Amuc_0405, Outer membrane chaperone Skp (OmpH) in Akkermansia muciniphila [B2UND1]

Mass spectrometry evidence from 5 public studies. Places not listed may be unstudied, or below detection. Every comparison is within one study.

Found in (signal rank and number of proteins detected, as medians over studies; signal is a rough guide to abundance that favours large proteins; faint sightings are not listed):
• cultured cells; #92 of 710 (3 studies, 11 to 150)
• feces (Mus musculus with Bacteroides caecimuris with Akkermansia muciniphila); #1400 of 3900 (1 study)

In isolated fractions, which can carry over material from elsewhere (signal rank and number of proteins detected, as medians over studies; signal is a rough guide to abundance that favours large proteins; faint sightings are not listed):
• cultured cells, EV-free supernatant; #50 of 1000 (1 study)

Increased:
• added Akkermansia muciniphila vs Bacteroides caecimuris alone, in control mice, in feces of gnotobiotic mice colonized with Bacteroides caecimuris: quantified only in wild type, +Akkermansia (n=6)
• added Akkermansia muciniphila vs Bacteroides caecimuris alone, in Hsp60-deleted mice, in feces of gnotobiotic mice colonized with Bacteroides caecimuris: quantified only in Hsp60 deletion, +Akkermansia (n=6)

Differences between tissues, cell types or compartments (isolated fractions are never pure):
• extracellular vesicles vs EV-free supernatant, in secreted fractions of Akkermansia muciniphila culture medium: 45x lower (n=3)